== Cfap418 – Cilia- and flagella-associated protein 418 in Mus musculus ==

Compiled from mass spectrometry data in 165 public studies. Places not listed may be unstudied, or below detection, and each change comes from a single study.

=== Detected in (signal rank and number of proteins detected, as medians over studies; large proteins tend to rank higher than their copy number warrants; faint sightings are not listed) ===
- spinal cord stem cell cultures  #1900 of 7700 (1 study)
- thalamus  #2200 of 8800 (1 study)
- cortical astrocytes  #2100 of 6500 (1 study)
- hypothalamus  #2100 of 6300 (5 studies, 1600 to 2700)
- cortical neurons  #2200 of 5900 (2 studies, 1100 to 3200)
- round spermatids  #2300 of 6100 (2 studies, 1900 to 2600)
- tenocytes  #2300 of 6200 (1 study)
- mast cells  #2400 of 6600 (1 study)
- podocytes  #2600 of 7400 (1 study)
- cerebral cortex  #2600 of 6800 (7 studies, 2100 to 4300)
- calvarial osteoblasts  #2300 of 4800 (1 study)
- spinal cord  #2400 of 5400 (2 studies, 2000 to 2800)
- N9 microglia  #2800 of 6300 (1 study)
- prefrontal cortex  #2500 of 5100 (3 studies, 2200 to 3300)
- nucleus accumbens  #2700 of 5400 (1 study)
- neocortex  #2600 of 5100 (1 study)
- brain  #2800 of 5900 (27 studies, middle half 2100 to 3300)
- astrocytes  #3100 of 6800 (2 studies, 2800 to 3300)
- striatum  #3400 of 7800 (3 studies, 3000 to 3800)
- neuroblastoma tumor  #3500 of 8200 (2 studies, 2900 to 4100)
- blood basophils  #2400 of 3700 (1 study)
- spinal cord neural stem cells  #2900 of 5400 (1 study)
- brain endothelial cells  #3100 of 6400 (2 studies, 2600 to 3700)
- cortex  #2900 of 5400 (2 studies, 2600 to 3300)
- forebrain  #3500 of 7600 (1 study)
- testis  #3500 of 7200 (5 studies, 3000 to 4100)
- corpus callosum  #2900 of 5100 (2 studies, 2200 to 3600)
- NSC-34 cells  #3300 of 6300 (1 study)
- C2C12 myotubes  #3000 of 5300 (2 studies, 1300 to 4700)
- hippocampus  #3000 of 5200 (21 studies, middle half 2300 to 3400)
- frontal cortex  #2800 of 4200 (1 study)
- skin fibroblasts  #3200 of 5400 (1 study)
- hippocampal neurons  #3800 of 7300 (2 studies, 3200 to 4300)
- lung  #3500 of 6300 (5 studies, 2800 to 6800)
- MIN6 cells  #4000 of 8300 (1 study)
- heart  #3000 of 4600 (2 studies, 2900 to 3100)
- sciatic nerve  #3400 of 5800 (2 studies, 2700 to 4000)
- B16-F10 cells  #3800 of 7400 (1 study)
- primary neurons  #4300 of 9200 (1 study)
- cultured hippocampal neurons  #3000 of 4400 (1 study)
- embryo head  #3900 of 7400 (1 study)
- embryonic stem cells  #3400 of 5600 (3 studies, 2600 to 4600)
- spermatocytes  #3800 of 7000 (1 study)
- C2C12 cells  #3900 of 7200 (1 study)
- kidney glomerulus  #4300 of 8800 (1 study)
- cerebellum  #3700 of 6500 (4 studies, 3300 to 4200)
- thoracic aorta  #4200 of 7900 (1 study)
- BV-2 cells  #4300 of 8100 (1 study)
- lung fibroblasts  #4100 of 7100 (1 study)
- visceral adipose tissue  #4500 of 8700 (1 study)
- hematopoietic progenitor cells  #3900 of 6600 (1 study)
- pancreatic islets  #4500 of 8500 (2 studies, 3900 to 5000)
- IMG microglial cells  #4600 of 8300 (1 study)
- Th17 cells  #4000 of 6000 (1 study)
- RAW264.7 cells  #4000 of 6200 (1 study)
- Th2 cells  #4400 of 7100 (1 study)
- mini-oocytes  #4000 of 6000 (1 study)
- B16 cells  #3900 of 5600 (1 study)
- CD8+ T cells  #4500 of 7500 (2 studies, 4200 to 4900)
- microglia  #4400 of 7000 (1 study)
- glomeruli  #5200 of 9700 (1 study)
- cultured microglia  #4500 of 7000 (1 study)
- subcutaneous adipose tissue  #5100 of 8700 (1 study)
- bone marrow-derived macrophages  #4800 of 7800 (1 study)
- anterior presomitic mesoderm  #4800 of 7500 (1 study)
- kidney  #5300 of 9200 (2 studies, 4500 to 6100)
- retina  #4800 of 7500 (2 studies, 4600 to 5000)
- brown adipose tissue  #5000 of 7900 (1 study)
- ML-1 cells  #4800 of 7100 (1 study)
- somites  #4900 of 7500 (1 study)
- blood progenitor cells  #5300 of 8300 (1 study)
- embryonic fibroblasts  #5200 of 7700 (5 studies, 4100 to 5500)
- posterior presomitic mesoderm  #5100 of 7400 (1 study)
- fibroblasts  #5400 of 7900 (1 study)
- ovary  #5500 of 7900 (1 study)
- liver  #5500 of 7900 (5 studies, 2700 to 6000)
- spleen  #6100 of 8800 (2 studies, 5900 to 6300)

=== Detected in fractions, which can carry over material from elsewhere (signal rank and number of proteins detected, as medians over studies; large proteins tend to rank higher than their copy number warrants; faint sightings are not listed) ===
- hippocampus, cytosol  #2100 of 7800 (1 study)

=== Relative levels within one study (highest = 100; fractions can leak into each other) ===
- brain 100, liver 31, kidney 28
- brain 100, liver 43, kidney 34, subcutaneous white adipose tissue 32, down to lung 23
- fractions of neural stem cells: cytosol 100, whole 70, nucleus 8

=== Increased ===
- primary B cells from mouse lymph nodes, activated in culture; LPS + IL-4 stimulation vs naive: 3.4× (n=3)
- primary B cells from mouse lymph nodes; activated vs naive: 1.7× (n=3)
- brain of C57BL/6J mice; 4 weeks vs 1 week of age: 1.5× (n=9)
- primary CD4+ T cells from mice transduced with a Foxk1 vector vs primary CD4+ T cells from mice transduced with an empty vector; FOXK1 overexpression vs empty vector, non-stimulated: 2× (n=4)
- primary CD4+ T cells from mice transduced with a Foxk1 vector vs primary CD4+ T cells from mice transduced with an empty vector; FOXK1 overexpression vs empty vector, both activated with CD3/CD28 for 24 h: 2× (n=4)
- primary CD4+ T cells from mice transduced with a Foxk1 vector vs primary CD4+ T cells from mice transduced with an empty vector; FOXK1 overexpression vs empty vector, both activated with CD3/CD28 for 48 h: 2× (n=4)
- in vitro activated cytotoxic T lymphocytes from mouse, maintained in IL-2; Usp30 knockout vs wild type, both restimulated with anti-CD3 for 4.5 h plus cycloheximide: 2× (n=4)
- mouse embryonic stem cell-derived gastruloids; 96 h vs 0 h: 1.5× (n=3)
- mouse embryonic stem cell-derived gastruloids; 72 h vs 0 h: 1.8× (n=3)
- mouse embryonic stem cell-derived gastruloids; 120 h vs 0 h: 2× (n=3)
- cultured primary mouse mast cells; IgE and IL-4 vs untreated: 1.8× (n=4)
- cultured primary mouse mast cells; IL-4 and IL-33 vs untreated: 1.6× (n=4)
- cultured primary mouse mast cells; IgE, IL-4 and IL-33 vs untreated: 1.6× (n=4)

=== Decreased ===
- B cells purified from lymph nodes of adult C57BL/6 mice; anti-CD40 + IL-4 (40 h) vs naive: 1.7× (n=3)
- EpCAM+ colonic epithelial cells sorted from distal colon of C57BL/6 mice; wild-type C. rodentium-attached cells (6 dpi) vs uninfected: 1.7× (n=3)
- EpCAM+ colonic epithelial cells sorted from distal colon of C57BL/6 mice; CRM12 C. rodentium-attached cells (6 dpi) vs uninfected: 1.7× (n=3)
- mouse embryonic fibroblasts and early iPSC colonies during reprogramming with Yamanaka factors; CYLD-deficient vs wild-type, day 3 of reprogramming: 2.5× (n=3)
- mouse embryonic fibroblasts and early iPSC colonies during reprogramming with Yamanaka factors; CYLD-deficient vs wild-type, day 4 of reprogramming: 2.4× (n=3)
- mouse EPP2 pancreatic cancer cells with doxycycline-induced Cas9; 50 nM rapamycin (40 h) vs DMSO in control cells: 1.9× (n=5)
- intestinal epithelial cells isolated from the colon of mice; wild-type Citrobacter rodentium infection vs uninfected: 1.4× (n=2)
- primary hepatocytes isolated from liver of adult male C57BL/6NTac mice and 2D-cultured vs liver of adult male C57BL/6NTac mice; 24 h 2D culture of primary hepatocytes vs whole liver: quantified only in Liver (n=8)

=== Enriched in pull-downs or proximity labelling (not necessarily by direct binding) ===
- streptavidin pull-downs of biotinylated proteins from cortex of adult mice with astrocyte-specific AAV expression; astrocyte TurboID pull-down vs tdTomato control pull-down, both LPS-injected: 4.9× (n=3)

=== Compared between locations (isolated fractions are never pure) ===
- Mus musculus; isolated brain endothelial cells vs full brain tissue: 2.4× lower (n=4)
- Mus musculus; kidney vs brain: 3.6× lower (n=2)
- Mus musculus; liver vs brain: 3.3× lower (n=2)
- mouse neural stem cells; nucleus vs whole cell input: 8.5× lower (n=4)
- mouse neural stem cells; nucleus vs cytosol: 12× lower (n=4)

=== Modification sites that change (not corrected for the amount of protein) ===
- Y155 phosphotyrosine (Q3UJP5): mouse NMuMG mammary epithelial cells stably expressing the indicated construct; Fgfr2 lacking exon 18 vs full-length Fgfr2: 2.9× higher (n=3)